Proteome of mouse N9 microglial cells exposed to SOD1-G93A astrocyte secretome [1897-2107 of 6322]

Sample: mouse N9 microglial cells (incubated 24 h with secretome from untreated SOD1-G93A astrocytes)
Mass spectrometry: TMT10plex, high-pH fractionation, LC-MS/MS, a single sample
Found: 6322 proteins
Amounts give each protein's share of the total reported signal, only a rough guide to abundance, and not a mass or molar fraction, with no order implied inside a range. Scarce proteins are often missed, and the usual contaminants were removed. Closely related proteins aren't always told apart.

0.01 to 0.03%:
ATP-binding cassette sub-family D member 1 (Abcd1); Beta-centractin (Actr1b); Proteasomal ubiquitin receptor ADRM1 (Adrm1b); Adenylosuccinate synthetase isozyme 1 (ADSSL1); 1-acyl-sn-glycerol-3-phosphate acyltransferase gamma (Agpat3); Adenosylhomocysteinase (AHCYL2); Chitobiosyldiphosphodolichol beta-mannosyltransferase (Alg1); AMP deaminase 3 (Ampd3); Apoptotic protease-activating factor 1 (Apaf1); DNA dC->dU-editing enzyme APOBEC-3 (APOBEC3); MICOS complex subunit Mic27 (Apool); ADP-ribosylation factor GTPase-activating protein 1 (ARFGAP1); Brefeldin A-inhibited guanine nucleotide-exchange protein 3 (Arfgef3); Rho GTPase-activating protein 12 (Arhgap12); Rho GTPase-activating protein 25 (Arhgap25); ADP-ribosylation factor-like protein 8A (Arl8a); Set1/Ash2 histone methyltransferase complex subunit ASH2 (ASH2L); Tether containing UBX domain for GLUT4 (Aspscr1); Autophagy protein 5 (Atg5); BAG family molecular chaperone regulator 2 (Bag2); Brain-specific angiogenesis inhibitor 1-associated protein 2 (BAIAP2); Core-binding factor subunit beta (Cbfb); Chromobox protein homolog 3 (Cbx3); CD2-associated protein (Cd2ap); Translation initiation factor eIF2 assembly protein (Cdc123); Ceramide synthase 6 (CERS6); Probable cytosolic iron-sulfur protein assembly protein CIAO1 (Ciao1); Putative lipid scramblase CLPTM1 (Clptm1); 2',3'-cyclic-nucleotide 3'-phosphodiesterase (Cnp).
Conserved oligomeric Golgi complex subunit 2 (Cog2); Conserved oligomeric Golgi complex subunit 4 (Cog4); Conserved oligomeric Golgi complex subunit 8 (Cog8); Coatomer subunit gamma (COPG2); Carboxypeptidase D (Cpd); Cleavage and polyadenylation-specificity factor subunit 6 (CPSF6); Cleavage stimulation factor subunit 3 (Cstf3); Cytochrome b-245 heavy chain (CYBB); Cytochrome b-245 chaperone 1 (Cybc1); Lanosterol 14-alpha demethylase (Cyp51a1); Dynactin subunit 3 (Dctn3); Protein DDI1 homolog 2 (Ddi2); 7-dehydrocholesterol reductase (DHCR7); ATP-dependent DNA/RNA helicase DHX36 (Dhx36); DEAH (Asp-Glu-Ala-His) box polypeptide 38 (DHX38); Dipeptidyl peptidase 2 (Dpp7); Dipeptidyl peptidase 9 (Dpp9); E3 ubiquitin-protein ligase DTX3L (Dtx3l); Cytoplasmic dynein 1 light intermediate chain 2 (Dync1li2); alpha-1,2-Mannosidase (EDEM3); Selenocysteine-specific elongation factor (Eefsec); Elongation factor-like GTPase 1 (Efl1); Translation initiation factor eIF2B subunit epsilon (Eif2b5); Eukaryotic translation initiation factor 4E type 2 (EIF4E2); Elongin-B (Elob); EGF domain-specific O-linked N-acetylglucosamine transferase (EOGT); Epidermal growth factor receptor substrate 15-like 1 (Eps15l1); General transcription and DNA repair factor IIH helicase/translocase subunit XPB (Ercc3); Enhancer of rudimentary homolog (Erh).
Endoplasmic reticulum lectin 1 (Erlec1); ERO1-like protein beta (Ero1b); Exosome complex component CSL4 (Exosc1); Exosome complex component MTR3 (Exosc6); Exosome complex exonuclease RRP42 (Exosc7); DNA segment, Chr 6, Wayne State University 176, expressed, isoform CRA_a (FAM3C); Ferrochelatase, mitochondrial (Fech); Fermitin family homolog 2 (FERMT2); Tyrosine-protein kinase (FES); FH1/FH2 domain-containing protein 1 (Fhod1); Peptidyl-prolyl cis-trans isomerase FKBP10 (Fkbp10); Peptidyl-prolyl cis-trans isomerase FKBP9 (Fkbp9); GRIP and coiled-coil domain-containing protein 2 (Gcc2); Rab GDP dissociation inhibitor alpha (Gdi1); Ribosome-releasing factor 2, mitochondrial (GFM2); PERQ amino acid-rich with GYF domain-containing protein 2 (GIGYF2); Glomulin (GLMN); Guanine nucleotide-binding protein subunit alpha-13 (Gna13); Glucosamine-6-phosphate deaminase 1 (Gnpda1); Glyoxylate reductase/hydroxypyruvate reductase (GRHPR); Gasdermin-D (Gsdmd); Glutathione synthetase (Gss); General transcription factor IIF subunit 2 (GTF2F2); General transcription factor 3C polypeptide 4 (Gtf3c4); Holocytochrome c-type synthase (Hccs); Helicase-like transcription factor (Hltf); Heme oxygenase 1 (Hmox1); Putative hydroxypyruvate isomerase (Hyi); Isopentenyl-diphosphate Delta-isomerase 1 (Idi1).
Inhibitor of nuclear factor kappa-B kinase subunit beta (IKBKB); Importin-8 (Ipo8); Probable E3 ubiquitin-protein ligase IRF2BPL (Irf2bpl); Immunity-related GTPase family M protein 1 (Irgm1); Isochorismatase domain-containing protein 1 (Isoc1); Intersectin-1 (ITSN1); Kinesin-like protein KIF15 (Kif15); Kinesin-like protein KIF1B (Kif1b); DNA/RNA-binding protein KIN17 (Kin); Importin subunit alpha-1 (Kpna2); Endoribonuclease LACTB2 (Lactb2); Laminin subunit beta-1 (LAMB1); LIM domain-containing protein 2 (Limd2); Lipopolysaccharide-responsive and beige-like anchor protein (LRBA); Leucine-rich repeat flightless-interacting protein 1 (Lrrfip1); Leucine-rich repeat serine/threonine-protein kinase 2 (Lrrk2); E3 ubiquitin-protein transferase MAEA (Maea); Lysosomal alpha-mannosidase (Man2b1); Mitogen-activated protein kinase kinase kinase 20 (Map3k20); Mitogen-activated protein kinase 14 (Mapk14); Methylcrotonoyl-CoA carboxylase beta chain, mitochondrial (MCCC2); Mitofusin-1 (Mfn1); Small ribosomal subunit protein mS25 (Mrps25); Small ribosomal subunit protein mS27 (Mrps27); Large ribosomal subunit protein mL65 (Mrps30); Translation initiation factor IF-2, mitochondrial (Mtif2); Poly(A) RNA polymerase, mitochondrial (Mtpap); Diphosphomevalonate decarboxylase (MVD); Unconventional myosin-Ig (Myo1g).
Neutrophil cytosol factor 4 (Ncf4); Nuclear receptor coactivator 5 (NCOA5); MCG11204, isoform CRA_b (NDUFA12); NADH dehydrogenase [ubiquinone] iron-sulfur protein 4, mitochondrial (NDUFS4); NADH dehydrogenase (Ubiquinone) Fe-S protein 8 (NDUFS8); Ubiquitin-like protein NEDD8 (Nedd8); Protein Niban 1 (Niban1); MKI67 FHA domain-interacting nucleolar phosphoprotein (Nifk); NF-kappa-B-repressing factor (Nkrf); NudC domain-containing protein 1 (Nudcd1); Ubiquitin thioesterase otulin (Otulin); Mitochondrial inner membrane protein OXA1L (Oxa1l); Oxidoreductase NAD-binding domain-containing protein 1 (Oxnad1); Poly(A)-specific ribonuclease PARN (PARN); Gamma-parvin (PARVG); Propionyl-CoA carboxylase beta chain, mitochondrial (Pccb); [Pyruvate dehydrogenase (acetyl-transferring)] kinase isozyme 1, mitochondrial (Pdk1); Serine/threonine-protein phosphatase PGAM5, mitochondrial (Pgam5); 1-phosphatidylinositol 3-phosphate 5-kinase (PIKFYVE); Peptidyl-prolyl cis-trans isomerase NIMA-interacting 1 (Pin1); Peptidyl-prolyl cis-trans isomerase NIMA-interacting 4 (Pin4); 5'-3' exonuclease PLD3 (Pld3); Serine/threonine-protein kinase PLK1 (Plk1); Phosphomannomutase (PMM2); Phosphomevalonate kinase (PMVK); DNA-directed RNA polymerase III subunit RPC2 (Polr3b); Peptidyl-prolyl cis-trans isomerase (PPIL1); Peroxiredoxin-2 (Prdx2); Proteasome subunit alpha type-2 (Psma2).
Proteasome activator complex subunit 3 (Psme3); Inactive tyrosine-protein kinase 7 (Ptk7); Paxillin (PXN); Ras-related protein Rab-18 (Rab18); Ras-related protein Rab-5C (Rab5c); Ankycorbin (Rai14); Protein Rasa1 (RASA1); RB1-inducible coiled-coil protein 1 (Rb1cc1); Antiviral innate immune response receptor RIG-I (Rigi); Serine/threonine-protein kinase RIO1 (Riok1); mRNA cap guanine-N(7) methyltransferase (Rnmt); Rho-associated protein kinase 1 (Rock1); Ribosomal protein eL22-like 1 (Rpl22l1); Small ribosomal subunit protein eS12 (Rps12); Small ribosomal subunit protein eS17 (Rps17); Ribosomal protein S6 kinase (RPS6KA1); Ribonucleoside-diphosphate reductase subunit M2 (Rrm2); Ribosomal RNA processing protein 1 homolog B (Rrp1b); Ribosomal RNA-processing protein 8 (RRP8); RNA 3'-terminal phosphate cyclase (RtcA); RWD domain-containing protein 1 (Rwdd1); U4/U6.U5 tri-snRNP-associated protein 1 (Sart1); Protein SCO1 homolog, mitochondrial (Sco1); Protein transport protein Sec61 subunit beta (Sec61b); O-phosphoseryl-tRNA(Sec) selenium transferase (Sepsecs); Signal-induced proliferation-associated protein 1 (SIPA1); Monocarboxylate transporter 1 (Slc16a1); Mitochondrial carnitine/acylcarnitine carrier protein (Slc25a20); Mitochondrial glutamate carrier 1 (Slc25a22).
Long-chain fatty acid transport protein 4 (Slc27a4); Acetyl-coenzyme A transporter 1 (Slc33a1); Protein Slc4a1ap (SLC4A1AP); Structural maintenance of chromosomes protein 5 (Smc5); Sorting nexin-27 (Snx27); Sorting nexin-7 (SNX7); SLIT-ROBO Rho GTPase-activating protein 2 (Srgap2); Serine/arginine repetitive matrix protein 2 (SRRM2); Mammalian sterile twenty 3 kinase (STK24); Syntaxin-4 (Stx4); ATP-dependent RNA helicase SUPV3L1, mitochondrial (Supv3l1); Nesprin-2 (SYNE2); Translational activator of cytochrome c oxidase 1 (Taco1); Tubulin-folding cofactor B (Tbcb); FAST kinase domain-containing protein 4 (Tbrg4); Tyrosyl-DNA phosphodiesterase 1 (TDP1); THO complex subunit 3 (Thoc3); Mitochondrial import inner membrane translocase subunit TIM23 (Timm23); Triokinase/FMN cyclase (Tkfc); Cell cycle control protein 50A (Tmem30a); E3 ubiquitin-protein ligase TRIM32 (TRIM32); tRNA (guanine(26)-N(2))-dimethyltransferase (Trmt1); RNA-binding protein (TSN); Alpha-taxilin (Txlna); S-adenosyl-L-methionine-dependent tRNA 4-demethylwyosine synthase TYW1 (Tyw1); Ubiquitin-conjugating enzyme E2 N (Ube2n); Uridine-cytidine kinase-like 1 (Uckl1); Ubiquitin carboxyl-terminal hydrolase 34 (USP34); Something about silencing protein 10 (Utp3).
Vam6/Vps39-like protein (Vps39); Serine/threonine-protein kinase VRK1 (Vrk1); MCG16714, isoform CRA_d (WBSCR22); tRNA (guanine-N(7)-)-methyltransferase non-catalytic subunit Wdr4 (WDR4); WD repeat-containing protein 41 (Wdr41); Synaptobrevin homolog YKT6 (Ykt6); 3'-5' RNA helicase YTHDC2 (Ythdc2); YTH domain-containing family protein 2 (Ythdf2).